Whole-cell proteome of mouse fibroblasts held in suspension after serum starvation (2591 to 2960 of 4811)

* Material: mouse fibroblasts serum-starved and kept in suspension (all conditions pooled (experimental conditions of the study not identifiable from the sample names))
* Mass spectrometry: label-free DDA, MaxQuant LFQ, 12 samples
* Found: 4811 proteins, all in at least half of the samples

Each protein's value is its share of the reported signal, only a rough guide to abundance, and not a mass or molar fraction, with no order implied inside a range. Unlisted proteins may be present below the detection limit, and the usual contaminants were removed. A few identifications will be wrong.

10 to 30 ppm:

| Gene | Accession | Description |
| --- | --- | --- |
| 2900026A02Rik | A0A1B0GR85 | RIKEN cDNA 2900026A02 gene |
| Abcb1b | P06795 | ATP-dependent translocase ABCB1 |
| Abhd12 | Q99LR1 | Lysophosphatidylserine lipase ABHD12 |
| Acot13 | Q9CQR4 | Acyl-coenzyme A thioesterase 13 |
| Acp1 | Q9D358 | Low molecular weight phosphotyrosine protein phosphatase |
| Acy3 | Q91XE4 | N-acyl-aromatic-L-amino acid amidohydrolase (carboxylate-forming) |
| Ada | P03958 | Adenosine deaminase |
| Adam10 | O35598 | Disintegrin and metalloproteinase domain-containing protein 10 |
| Adar | Q99MU3 | Double-stranded RNA-specific adenosine deaminase |
| Adarb1 | Q91ZS8 | Double-stranded RNA-specific editase 1 |
| Adgrl2 | Q8JZZ7 | Adhesion G protein-coupled receptor L2 |
| Ado | Q6PDY2 | 2-aminoethanethiol dioxygenase |
| Agk | Q9ESW4 | Acylglycerol kinase, mitochondrial |
| Akr1b10 | G5E895 | aldose reductase |
| Anapc4 | Q91W96 | Anaphase-promoting complex subunit 4 |
| Apmap | Q9D7N9 | Adipocyte plasma membrane-associated protein |
| Arfgap3 | Q9D8S3 | ADP-ribosylation factor GTPase-activating protein 3 |
| Arhgap10 | Q6Y5D8 | Rho GTPase-activating protein 10 |
| Arhgef1 | Q61210 | Rho guanine nucleotide exchange factor 1 |
| Arid2 | E9Q7E2 | AT-rich interactive domain-containing protein 2 |
| Arl6ip1 | Q9JKW0 | ADP-ribosylation factor-like protein 6-interacting protein 1 |
| Armc8 | Q9DBR3 | Armadillo repeat-containing protein 8 |
| Arpc5l | Q9D898 | Actin-related protein 2/3 complex subunit 5-like protein |
| Asah1 | Q9WV54 | Acid ceramidase |
| Atm | Q62388 | Serine-protein kinase ATM |
| Atp6v1g1 | Q9CR51 | V-type proton ATPase subunit G 1 |
| Atp6v1h | Q8BVE3 | V-type proton ATPase subunit H |
| Aup1 | P70295 | Lipid droplet-regulating VLDL assembly factor AUP1 |
| Babam1 | Q3UI43 | BRISC and BRCA1-A complex member 1 |
| Babam2 | Q8K3W0 | BRISC and BRCA1-A complex member 2 |
| Baz1a | O88379 | Bromodomain adjacent to zinc finger domain protein 1A |
| Bicd2 | Q921C5 | Protein bicaudal D homolog 2 |
| Bod1l | E9Q6J5 | Biorientation of chromosomes in cell division protein 1-like 1 |
| Bola1 | Q9D8S9 | BolA-like protein 1 |
| Bola2 | Q8BGS2 | BolA-like protein 2 |
| Camk1 | Q91YS8 | Calcium/calmodulin-dependent protein kinase type 1 |
| Cask | O70589 | Peripheral plasma membrane protein CASK |
| Ccdc22 | Q9JIG7 | Coiled-coil domain-containing protein 22 |
| Ccnb1 | P24860 | G2/mitotic-specific cyclin-B1 |
| Ccnh | Q61458 | Cyclin-H |
| Cd109 | Q8R422 | CD109 antigen |
| Cd2bp2 | Q9CWK3 | CD2 antigen cytoplasmic tail-binding protein 2 |
| Cdc27 | A2A6Q5 | Cell division cycle protein 27 homolog |
| Cdca8 | Q8BHX3 | Borealin |
| Cdk12 | Q14AX6 | Cyclin-dependent kinase 12 |
| Cdk5 | P49615 | Cyclin-dependent kinase 5 |
| Cdk9 | Q99J95 | Cyclin-dependent kinase 9 |
| Cenpe | Q6RT24 | Centromere-associated protein E |
| Cep43 | Q66JX5 | Centrosomal protein 43 |
| Cggbp1 | Q8BHG9 | CGG triplet repeat-binding protein 1 |
| Champ1 | Q8K327 | Chromosome alignment-maintaining phosphoprotein 1 |
| Chchd4 | Q8VEA4 | Mitochondrial intermembrane space import and assembly protein 40 |
| Chchd6 | Q91VN4 | MICOS complex subunit Mic25 |
| Cks2 | P56390 | Cyclin-dependent kinases regulatory subunit 2 |
| Cnot10 | Q8BH15 | CCR4-NOT transcription complex subunit 10 |
| Cnot11 | Q9CWN7 | CCR4-NOT transcription complex subunit 11 |
| Cog2 | Q921L5 | Conserved oligomeric Golgi complex subunit 2 |
| Coil | Q5SU73 | Coilin |
| Col1a1 | P11087 | Collagen alpha-1(I) chain |
| Col1a2 | Q01149 | Collagen alpha-2(I) chain |
| Copg2 | Q9QXK3 | Coatomer subunit gamma-2 |
| Cops7b | Q8BV13 | COP9 signalosome complex subunit 7b |
| Coq9 | Q8K1Z0 | Ubiquinone biosynthesis protein COQ9, mitochondrial |
| Cox7a2l | Q61387 | Cytochrome c oxidase subunit 7A2-like, mitochondrial |
| Cr1l | Q64735 | Complement component receptor 1-like protein |
| Crat | P47934 | Carnitine O-acetyltransferase |
| Creb1 | Q01147 | Cyclic AMP-responsive element-binding protein 1 |
| Crtap | Q9CYD3 | Cartilage-associated protein |
| Crybg1 | E9PVP1 | Crystallin beta-gamma domain containing 1 |
| Cryz | P47199 | Quinone oxidoreductase |
| Cwc27 | Q3TKY6 | Spliceosome-associated protein CWC27 homolog |
| Dad1 | P61804 | Dolichyl-diphosphooligosaccharide--protein glycosyltransferase subunit DAD1 |
| Dag1 | Q62165 | Dystroglycan 1 |
| Dbr1 | Q923B1 | Lariat debranching enzyme |
| Dcun1d1 | Q9QZ73 | DCN1-like protein 1 |
| Ddx3y | Q62095 | ATP-dependent RNA helicase DDX3Y |
| Ddx49 | Q4FZF3 | Probable ATP-dependent RNA helicase DDX49 |
| Ddx54 | Q8K4L0 | ATP-dependent RNA helicase DDX54 |
| Dhps | Q3TXU5 | Deoxyhypusine synthase |
| Dhx16 | G3X8X0 | Pre-mRNA-splicing factor ATP-dependent RNA helicase DHX16 |
| Dnajc11 | Q5U458 | DnaJ homolog subfamily C member 11 |
| Dnph1 | Q80VJ3 | 5-hydroxymethyl-dUMP N-hydrolase |
| Drap1 | Q9D6N5 | Dr1-associated corepressor |
| Ecsit | Q9QZH6 | Evolutionarily conserved signaling intermediate in Toll pathway, mitochondrial |
| Eefsec | Q9JHW4 | Selenocysteine-specific elongation factor |
| Ehbp1l1 | Q99MS7 | EH domain-binding protein 1-like protein 1 |
| Ehmt2 | Q9Z148 | Histone-lysine N-methyltransferase EHMT2 |
| Enoph1 | Q8BGB7 | Enolase-phosphatase E1 |
| Eogt | Q8BYW9 | EGF domain-specific O-linked N-acetylglucosamine transferase |
| Ep400 | Q8CHI8 | E1A-binding protein p400 |
| Epm2aip1 | Q8VEH5 | EPM2A-interacting protein 1 |
| Ercc6l | Q8BHK9 | DNA excision repair protein ERCC-6-like |
| Eri1 | Q7TMF2 | 3'-5' exoribonuclease 1 |
| Exoc1 | Q8R3S6 | Exocyst complex component 1 |
| Exoc4 | O35382 | Exocyst complex component 4 |
| Exosc1 | Q9DAA6 | Exosome complex component CSL4 |
| Fam114a2 | Q8VE88 | Protein FAM114A2 |
| Filip1l | Q6P6L0 | Filamin A-interacting protein 1-like |
| Fkbp15 | Q6P9Q6 | FK506-binding protein 15 |
| Fnbp4 | Q6ZQ03 | Formin-binding protein 4 |
| Fndc3b | Q6NWW9 | Fibronectin type III domain-containing protein 3B |
| Fntb | Q8K2I1 | Protein farnesyltransferase subunit beta |
| Foxc1 | Q61572 | Forkhead box protein C1 |
| Frg1 | P97376 | Protein FRG1 |
| Fsaf1 | Q8CIL4 | 40S small subunit processome assembly factor 1 |
| Ftsj1 | Q8CBC7 | tRNA (cytidine(32)/guanosine(34)-2'-O)-methyltransferase |
| Gak | Q99KY4 | Cyclin-G-associated kinase |
| Gchfr | P99025 | GTP cyclohydrolase 1 feedback regulatory protein |
| Gclc | P97494 | Glutamate--cysteine ligase catalytic subunit |
| Gfm2 | Q8R2Q4 | Ribosome-releasing factor 2, mitochondrial |
| Gins2 | Q9D600 | DNA replication complex GINS protein PSF2 |
| Gins4 | Q99LZ3 | DNA replication complex GINS protein SLD5 |
| Git1 | Q68FF6 | ARF GTPase-activating protein GIT1 |
| Gmfb | Q9CQI3 | Glia maturation factor beta |
| Gnai3 | Q9DC51 | Guanine nucleotide-binding protein G(i) subunit alpha-3 |
| Gnaq | P21279 | Guanine nucleotide-binding protein G(q) subunit alpha |
| Gnl2 | Q99LH1 | Nucleolar GTP-binding protein 2 |
| Gnpnat1 | Q9JK38 | Glucosamine 6-phosphate N-acetyltransferase |
| Gpd1l | Q3ULJ0 | Glycerol-3-phosphate dehydrogenase 1-like protein |
| Gphn | Q8BUV3 | Gephyrin |
| Gpkow | Q56A08 | G-patch domain and KOW motifs-containing protein |
| Gpr108 | Q91WD0 | Protein GPR108 |
| Gsdmd | Q9D8T2 | Gasdermin-D |
| Gtf3c3 | Q3TMP1 | General transcription factor IIIC, polypeptide 3 |
| Gtpbp6 | Q3U6U5 | Putative GTP-binding protein 6 |
| Gys1 | Q9Z1E4 | Glycogen [starch] synthase, muscle |
| Hacd2 | Q9D3B1 | Very-long-chain (3R)-3-hydroxyacyl-CoA dehydratase 2 |
| Hdhd3 | Q9CYW4 | Haloacid dehalogenase-like hydrolase domain-containing protein 3 |
| Heatr6 | Q6P1G0 | HEAT repeat-containing protein 6 |
| Helz2 | E9QAM5 | 3'-5' exoribonuclease HELZ2 |
| Hibch | Q8QZS1 | 3-hydroxyisobutyryl-CoA hydrolase, mitochondrial |
| Hmgn3 | Q9DCB1 | High mobility group nucleosome-binding domain-containing protein 3 |
| Hpcal1/Hpca | P62748 | Hippocalcin-like protein 1 |
| Hspb8 | Q9JK92 | Heat shock protein beta-8 |
| Igtp | Q9DCE9 | Immunity-related GTPase family M protein 3 |
| Ikbip | Q9DBZ1 | Inhibitor of nuclear factor kappa-B kinase-interacting protein |
| Ilkap | Q8R0F6 | Integrin-linked kinase-associated serine/threonine phosphatase 2C |
| Imp4 | Q8VHZ7 | U3 small nucleolar ribonucleoprotein protein IMP4 |
| Inppl1 | Q6P549 | Phosphatidylinositol 3,4,5-trisphosphate 5-phosphatase 2 |
| Ints10 | Q8K2A7 | Integrator complex subunit 10 |
| Ints8 | Q80V86 | Integrator complex subunit 8 |
| Ipo13 | Q8K0C1 | Importin-13 |
| Ipo8 | Q7TMY7 | Importin-8 |
| Irf2bp1 | Q8R3Y8 | Interferon regulatory factor 2-binding protein 1 |
| Irf2bpl | Q8K3X4 | Probable E3 ubiquitin-protein ligase IRF2BPL |
| Itsn1 | Q9Z0R4 | Intersectin-1 |
| Iws1 | Q8C1D8 | Protein IWS1 homolog |
| Kat7 | Q5SVQ0 | Histone acetyltransferase KAT7 |
| Kdm2a | P59997 | Lysine-specific demethylase 2A |
| Kif15 | Q6P9L6 | Kinesin-like protein KIF15 |
| Lancl2 | Q9JJK2 | LanC-like protein 2 |
| Llgl1 | Q80Y17 | Lethal(2) giant larvae protein homolog 1 |
| Lnpk | Q7TQ95 | Endoplasmic reticulum junction formation protein lunapark |
| Lrch3 | Q8BVU0 | DISP complex protein LRCH3 |
| Lrrcc1 | Q69ZB0 | Leucine-rich repeat and coiled-coil domain-containing protein 1 |
| Lsg1 | Q3UM18 | Large subunit GTPase 1 homolog |
| Lsm1 | Q8VC85 | U6 snRNA-associated Sm-like protein LSm1 |
| Lsm12 | Q9D0R8 | Protein LSM12 |
| Ltn1 | Q6A009 | E3 ubiquitin-protein ligase listerin |
| Mapk14 | P47811 | Mitogen-activated protein kinase 14 |
| Marf1 | Q8BJ34 | Meiosis regulator and mRNA stability factor 1 |
| Mat2b | Q99LB6 | Methionine adenosyltransferase 2 subunit beta |
| Mccc2 | Q3ULD5 | Methylcrotonoyl-CoA carboxylase beta chain, mitochondrial |
| Mcl1 | P97287 | Induced myeloid leukemia cell differentiation protein Mcl-1 homolog |
| Mcm3ap | Q9WUU9 | Germinal-center associated nuclear protein |
| Mecp2 | Q9Z2D6 | Methyl-CpG-binding protein 2 |
| Med12 | A2AGH6 | Mediator of RNA polymerase II transcription subunit 12 |
| Med17 | Q8VCD5 | Mediator of RNA polymerase II transcription subunit 17 |
| Mettl16 | Q9CQG2 | RNA N(6)-adenosine-methyltransferase METTL16 |
| Mfn1 | Q811U4 | Mitofusin-1 |
| Micos10 | Q7TNS2 | MICOS complex subunit Mic10 |
| Mipep | A6H611 | Mitochondrial intermediate peptidase |
| Mob4 | Q6PEB6 | MOB-like protein phocein |
| Morf4l2 | Q9R0Q4 | Mortality factor 4-like protein 2 |
| Mpp2 | Q9WV34 | MAGUK p55 subfamily member 2 |
| Mrpl14 | Q9D1I6 | Large ribosomal subunit protein uL14m |
| Mrpl22 | Q8BU88 | Large ribosomal subunit protein uL22m |
| Mrpl3 | Q99N95 | Large ribosomal subunit protein uL3m |
| Mrpl30 | Q9D7N6 | Large ribosomal subunit protein uL30m |
| Mrpl41 | Q9CQN7 | Large ribosomal subunit protein mL41 |
| Mrpl43 | Q99N89 | Large ribosomal subunit protein mL43 |
| Mrpl44 | Q9CY73 | Large ribosomal subunit protein mL44 |
| Mrpl47 | Q8K2Y7 | Large ribosomal subunit protein uL29m |
| Mrpl50 | Q8VDT9 | Large ribosomal subunit protein mL50 |
| Mrpl9 | Q99N94 | Large ribosomal subunit protein bL9m |
| Mrps10 | Q80ZK0 | Small ribosomal subunit protein uS10m |
| Mrps24 | Q9CQV5 | Small ribosomal subunit protein uS3m |
| Mrps34 | Q9JIK9 | Small ribosomal subunit protein mS34 |
| Msi2 | Q920Q6 | RNA-binding protein Musashi homolog 2 |
| Msrb3 | Q8BU85 | Methionine-R-sulfoxide reductase B3, mitochondrial |
| Mtfr1l | Q9CWE0 | Mitochondrial fission regulator 1-like |
| Myadm | O35682 | Myeloid-associated differentiation marker |
| Mycbp | Q9EQS3 | c-Myc-binding protein |
| Myo1d | Q5SYD0 | Unconventional myosin-Id |
| Myo1e | E9Q634 | Unconventional myosin-Ie |
| Myo9b | Q9QY06 | Unconventional myosin-IXb |
| Nab2 | Q61127 | NGFI-A-binding protein 2 |
| Naglu | O88325 | Alpha-N-acetylglucosaminidase |
| Naxd | Q9CZ42 | ATP-dependent (S)-NAD(P)H-hydrate dehydratase |
| Nck1 | Q99M51 | SH2/SH3 adapter protein Nck1 |
| Nde1 | Q9CZA6 | Nuclear distribution protein nudE homolog 1 |
| Ndufa6 | Q9CQZ5 | NADH dehydrogenase [ubiquinone] 1 alpha subcomplex subunit 6 |
| Ndufaf7 | Q9CWG8 | Protein arginine methyltransferase NDUFAF7, mitochondrial |
| Ndufb1 | P0DN34 | NADH dehydrogenase [ubiquinone] 1 beta subcomplex subunit 1 |
| Ndufb5 | Q9CQH3 | NADH dehydrogenase [ubiquinone] 1 beta subcomplex subunit 5, mitochondrial |
| Necap2 | Q9D1J1 | Adaptin ear-binding coat-associated protein 2 |
| Nedd1 | P33215 | Protein NEDD1 |
| Nek7 | Q9ES74 | Serine/threonine-protein kinase Nek7 |
| Nelfe | P19426 | Negative elongation factor E |
| Nfya | P23708 | Nuclear transcription factor Y subunit alpha |
| Nif3l1 | Q9EQ80 | NIF3-like protein 1 |
| Nmd3 | Q99L48 | 60S ribosomal export protein NMD3 |
| Nol12 | Q8BG17 | Nucleolar protein 12 |
| Nop53 | Q8BK35 | Ribosome biogenesis protein NOP53 |
| Nrm | Q8VC65 | Nurim |
| Nsa2 | Q9CR47 | Ribosome biogenesis protein NSA2 homolog |
| Nt5c2 | Q3V1L4 | Cytosolic purine 5'-nucleotidase |
| Nt5c3a | Q9D020 | Cytosolic 5'-nucleotidase 3A |
| Nt5c3b | Q3UFY7 | 7-methylguanosine phosphate-specific 5'-nucleotidase |
| Nt5dc3 | Q3UHB1 | 5'-nucleotidase domain-containing protein 3 |
| Nucb2 | P81117 | Nucleobindin-2 |
| Nxn | P97346 | Nucleoredoxin |
| Ogfod1 | Q3U0K8 | Prolyl 3-hydroxylase OGFOD1 |
| P3h3 | Q8CG70 | Prolyl 3-hydroxylase 3 |
| Papola | Q61183 | Poly(A) polymerase alpha |
| Parg | O88622 | Poly(ADP-ribose) glycohydrolase |
| Parp10 | Q8CIE4 | Protein mono-ADP-ribosyltransferase PARP10 |
| Patl1 | Q3TC46 | Protein PAT1 homolog 1 |
| Pbk | Q9JJ78 | Lymphokine-activated killer T-cell-originated protein kinase |
| Pcid2 | Q8BFV2 | PCI domain-containing protein 2 |
| Pcolce | Q61398 | Procollagen C-endopeptidase enhancer 1 |
| Pde6d | O55057 | Retinal rod rhodopsin-sensitive cGMP 3',5'-cyclic phosphodiesterase subunit delta |
| Pepd | Q11136 | Xaa-Pro dipeptidase |
| Pgam2 | O70250 | Phosphoglycerate mutase 2 |
| Phactr4 | Q501J7 | Phosphatase and actin regulator 4 |
| Phax | Q9JJT9 | Phosphorylated adapter RNA export protein |
| Pik3r4 | Q8VD65 | Phosphoinositide 3-kinase regulatory subunit 4 |
| Plcd1 | Q8R3B1 | 1-phosphatidylinositol 4,5-bisphosphate phosphodiesterase delta-1 |
| Plcg1 | Q62077 | 1-phosphatidylinositol 4,5-bisphosphate phosphodiesterase gamma-1 |
| Pmm2 | Q9Z2M7 | Phosphomannomutase 2 |
| Pnkp | Q9JLV6 | Bifunctional polynucleotide phosphatase/kinase |
| Pofut2 | Q8VHI3 | GDP-fucose protein O-fucosyltransferase 2 |
| Poglut3 | G5E897 | Protein O-glucosyltransferase 3 |
| Pole | Q9WVF7 | DNA polymerase epsilon catalytic subunit A |
| Pole2 | O54956 | DNA polymerase epsilon subunit 2 |
| Polr1g | Q76KJ5 | DNA-directed RNA polymerase I subunit RPA34 |
| Polr2g | P62488 | DNA-directed RNA polymerase II subunit RPB7 |
| Polr2l | P62876 | DNA-directed RNA polymerases I, II, and III subunit RPABC5 |
| Ppa2 | Q91VM9 | Inorganic pyrophosphatase 2, mitochondrial |
| Ppic | P30412 | Peptidyl-prolyl cis-trans isomerase C |
| Ppie | Q9QZH3 | Peptidyl-prolyl cis-trans isomerase E |
| Ppm1b | P36993 | Protein phosphatase 1B |
| Ppm1f | Q8CGA0 | Protein phosphatase 1F |
| Ppme1 | Q8BVQ5 | Protein phosphatase methylesterase 1 |
| Ppp6c | Q9CQR6 | Serine/threonine-protein phosphatase 6 catalytic subunit |
| Ppt1 | O88531 | Palmitoyl-protein thioesterase 1 |
| Prdm2 | A2A7B5 | PR domain zinc finger protein 2 |
| Prkcd | P28867 | Protein kinase C delta type |
| Prkci | Q62074 | Protein kinase C iota type |
| Prune1 | Q8BIW1 | Exopolyphosphatase PRUNE1 |
| Psmg3 | Q9CZH3 | Proteasome assembly chaperone 3 |
| Ptgfrn | Q9WV91 | Prostaglandin F2 receptor negative regulator |
| Ptp4a2 | O70274 | Protein tyrosine phosphatase type IVA 2 |
| Ptpn12 | P35831 | Tyrosine-protein phosphatase non-receptor type 12 |
| Pum2 | Q80U58 | Pumilio homolog 2 |
| Pus1 | Q9WU56 | Pseudouridylate synthase 1 homolog |
| Q91V76 | Q91V76 | Ester hydrolase C11orf54 homolog |
| Qtrt2 | B8ZXI1 | Queuine tRNA-ribosyltransferase accessory subunit 2 |
| Rab21 | P35282 | Ras-related protein Rab-21 |
| Rab31 | Q921E2 | Ras-related protein Rab-31 |
| Rab8a | P55258 | Ras-related protein Rab-8A |
| Rabep2 | Q91WG2 | Rab GTPase-binding effector protein 2 |
| Rabgap1 | A2AWA9 | Rab GTPase-activating protein 1 |
| Ranbp10 | Q6VN19 | Ran-binding protein 10 |
| Rap1a | P62835 | Ras-related protein Rap-1A |
| Rbbp9 | O88851 | Serine hydrolase RBBP9 |
| Rbm4 | Q8C7Q4 | RNA-binding protein 4 |
| Rbpms | Q9WVB0 | RNA-binding protein with multiple splicing |
| Rexo2 | Q9D8S4 | Oligoribonuclease, mitochondrial |
| Rfx1 | P48377 | MHC class II regulatory factor RFX1 |
| Rhoc | Q62159 | Rho-related GTP-binding protein RhoC |
| Rhot2 | Q8JZN7 | Mitochondrial Rho GTPase 2 |
| Rnaseh2a | Q9CWY8 | Ribonuclease H2 subunit A |
| Rnf20 | Q5DTM8 | E3 ubiquitin-protein ligase BRE1A |
| Rnf7 | Q9WTZ1 | RING-box protein 2 |
| Rock2 | P70336 | Rho-associated protein kinase 2 |
| Rpia | P47968 | Ribose-5-phosphate isomerase |
| Rpp30 | O88796 | Ribonuclease P protein subunit p30 |
| Rprd1a | Q8VDS4 | Regulation of nuclear pre-mRNA domain-containing protein 1A |
| Rps19bp1 | Q8C6B9 | Active regulator of SIRT1 |
| Rps29 | P62274 | Small ribosomal subunit protein uS14 |
| Rps6ka1 | P18653 | Ribosomal protein S6 kinase alpha-1 |
| Rragc | Q99K70 | Ras-related GTP-binding protein C |
| Rrm2 | P11157 | Ribonucleoside-diphosphate reductase subunit M2 |
| Rrp8 | Q9DB85 | Ribosomal RNA-processing protein 8 |
| Rwdd1 | Q9CQK7 | RWD domain-containing protein 1 |
| Saal1 | Q9D2C2 | Protein SAAL1 |
| Scamp1 | Q8K021 | Secretory carrier-associated membrane protein 1 |
| Scfd2 | Q8BTY8 | Sec1 family domain-containing protein 2 |
| Septin8 | Q8CHH9 | Septin-8 |
| Serhl | Q9EPB5 | Serine hydrolase-like protein |
| Serpinf1 | P97298 | Pigment epithelium-derived factor |
| Sfr1 | Q8BP27 | Swi5-dependent recombination DNA repair protein 1 homolog |
| Sh3bp1 | P55194 | SH3 domain-binding protein 1 |
| Skic3 | F8VPK0 | Superkiller complex protein 3 |
| Slc1a3 | P56564 | Excitatory amino acid transporter 1 |
| Slc25a17 | O70579 | Peroxisomal membrane protein PMP34 |
| Slc27a4 | Q91VE0 | Long-chain fatty acid transport protein 4 |
| Slc44a2 | Q8BY89 | Choline transporter-like protein 2 |
| Slu7 | Q8BHJ9 | Pre-mRNA-splicing factor SLU7 |
| Smad3 | Q8BUN5 | Mothers against decapentaplegic homolog 3 |
| Smarcd1 | Q61466 | SWI/SNF-related matrix-associated actin-dependent regulator of chromatin subfamily D member 1 |
| Smtn | Q921U8 | Smoothelin |
| Snap47 | Q8R570 | Synaptosomal-associated protein 47 |
| Snx18 | Q91ZR2 | Sorting nexin-18 |
| Snx4 | Q91YJ2 | Sorting nexin-4 |
| Sorcs2 | Q9EPR5 | VPS10 domain-containing receptor SorCS2 |
| Spag9 | Q58A65 | C-Jun-amino-terminal kinase-interacting protein 4 |
| Spg7 | Q3ULF4 | Mitochondrial inner membrane m-AAA protease component paraplegin |
| Spin1 | Q61142 | Spindlin-1 |
| Srp14 | P16254 | Signal recognition particle 14 kDa protein |
| Srsf4 | Q8VE97 | Serine/arginine-rich splicing factor 4 |
| Stat5b | P42232 | Signal transducer and activator of transcription 5B |
| Sting1 | Q3TBT3 | Stimulator of interferon genes protein |
| Ston1 | Q8CDJ8 | Stonin-1 |
| Stx7 | O70439 | Syntaxin-7 |
| Stxbp3 | Q60770 | Syntaxin-binding protein 3 |
| Suz12 | Q80U70 | Polycomb protein Suz12 |
| Taf6 | Q62311 | Transcription initiation factor TFIID subunit 6 |
| Taf9/Taf9b | Q8VI33 | Transcription initiation factor TFIID subunit 9 |
| Tax1bp3 | Q9DBG9 | Tax1-binding protein 3 |
| Thbs1 | P35441 | Thrombospondin-1 |
| Thoc7 | Q7TMY4 | THO complex subunit 7 homolog |
| Thumpd3 | P97770 | tRNA (guanine(6)-N(2))-methyltransferase THUMP3 |
| Tma7 | Q8K003 | Translation machinery-associated protein 7 |
| Tmed9 | Q99KF1 | Transmembrane emp24 domain-containing protein 9 |
| Tmem263 | Q9DAM7 | Transmembrane protein 263 |
| Tmx2 | Q9D710 | Thioredoxin-related transmembrane protein 2 |
| Tnrc6b | Q8BKI2 | Trinucleotide repeat-containing gene 6B protein |
| Tns3 | Q5SSZ5 | Tensin-3 |
| Toe1 | Q9D2E2 | Target of EGR1 protein 1 |
| Tpp1 | O89023 | Tripeptidyl-peptidase 1 |
| Trip13 | Q3UA06 | Pachytene checkpoint protein 2 homolog |
| Trip6 | Q9Z1Y4 | Thyroid receptor-interacting protein 6 |
| Tsnax | Q9QZE7 | Translin-associated protein X |
| Ttn | A2ASS6 | Titin |
| Tubgcp2 | Q921G8 | Gamma-tubulin complex component 2 |
| Txnl4a | P83877 | Thioredoxin-like protein 4A |
| Ube2h | P62257 | Ubiquitin-conjugating enzyme E2 H |
| Uck1 | P52623 | Uridine-cytidine kinase 1 |
| Ufl1 | Q8CCJ3 | E3 UFM1-protein ligase 1 |
| Ufsp2 | Q99K23 | Ufm1-specific protease 2 |
| Uhrf2 | Q7TMI3 | E3 ubiquitin-protein ligase UHRF2 |
| Uqcc2 | Q9CQY6 | Ubiquinol-cytochrome c reductase complex assembly factor 2 |
| Vac14 | Q80WQ2 | Protein VAC14 homolog |
| Vmp1 | Q99KU0 | Vacuole membrane protein 1 |
| Vti1b | O88384 | Vesicle transport through interaction with t-SNAREs homolog 1B |
| Wdr11 | Q8K1X1 | WD repeat-containing protein 11 |
| Wdr26 | Q8C6G8 | WD repeat-containing protein 26 |
| Wdr4 | Q9EP82 | tRNA (guanine-N(7)-)-methyltransferase non-catalytic subunit WDR4 |
| Wrnip1 | Q91XU0 | ATPase WRNIP1 |
| Wtap | Q9ER69 | Pre-mRNA-splicing regulator WTAP |
| Xrn1 | P97789 | 5'-3' exoribonuclease 1 |
| Yap1 | P46938 | Transcriptional coactivator YAP1 |
| Yes1 | Q04736 | Tyrosine-protein kinase Yes |
| Ythdf1 | P59326 | YTH domain-containing family protein 1 |
| Zc3h7b | F8VPP8 | Zinc finger CCCH type containing 7B |
| Znf280c | Q6P3Y5 | Zinc finger protein 280C |
| Znf598 | Q80YR4 | E3 ubiquitin-protein ligase ZNF598 |
| Zranb2 | Q9R020 | Zinc finger Ran-binding domain-containing protein 2 |